rpsG Small ribosomal subunit protein uS7 in Pseudomonas putida

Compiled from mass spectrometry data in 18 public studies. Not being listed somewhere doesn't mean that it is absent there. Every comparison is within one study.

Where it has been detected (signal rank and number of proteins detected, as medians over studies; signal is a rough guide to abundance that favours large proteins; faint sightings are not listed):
cultured cells: #43 of 2000 (17 studies, middle half 28 to 57)

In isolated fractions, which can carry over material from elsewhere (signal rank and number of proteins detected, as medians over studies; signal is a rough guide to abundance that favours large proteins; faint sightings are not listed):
cultured cells, membranes: #100 of 2400 (1 study)

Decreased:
membrane-enriched fraction of cultured Pseudomonas putida BIRD-1 ΔaepXVW mutant cells; 2-aminoethylphosphonate as sole phosphorus source vs low phosphate: 2.3x (n=3)
Pseudomonas putida KT2440 isoprenol-producing CRISPRi strains; CRISPRi of PP_0812, PP_4189 vs control strain: 1.5x (n=3)
Pseudomonas putida KT2440 isoprenol-producing CRISPRi strains; CRISPRi of PP_0813, PP_0814 vs control strain: 1.6x (n=3)
Pseudomonas putida KT2440 isoprenol-producing CRISPRi strains; CRISPRi of PP_0813, PP_0815, PP_1317 vs control strain: 1.5x (n=3)
Pseudomonas putida KT2440 CRISPRi strains engineered for isoprenol production; CRISPRi PP_0368+PP_0751+PP_0812+PP_0815 vs control strain: 1.6x (n=3)
Pseudomonas putida KT2440 CRISPRi strains engineered for isoprenol production; CRISPRi PP_0368+PP_0751+PP_0812 vs control strain: 1.6x (n=3)
Pseudomonas putida KT2440 CRISPRi strains engineered for isoprenol production; CRISPRi PP_0368+PP_0751+PP_0813 vs control strain: 1.6x (n=3)
Pseudomonas putida KT2440 CRISPRi strains engineered for isoprenol production; CRISPRi PP_0368+PP_0812+PP_0813+PP_0815 vs control strain: 1.6x (n=3); this study has 5 more such comparisons